## Proteus mirabilis Large ribosomal subunit protein bL9 (rplI)

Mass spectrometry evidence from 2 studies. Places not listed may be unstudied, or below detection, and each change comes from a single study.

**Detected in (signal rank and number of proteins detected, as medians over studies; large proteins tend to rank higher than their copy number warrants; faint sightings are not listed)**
cultured cells: no. 29 of 1700 (1 study)
biofilm (Proteus mirabilis with Escherichia coli): no. 120 of 5300 (1 study)
biofilm (Proteus mirabilis with Escherichia coli with Enterococcus faecalis): no. 170 of 5700 (1 study)
biofilm (Proteus mirabilis with Enterococcus faecalis): no. 180 of 5000 (1 study)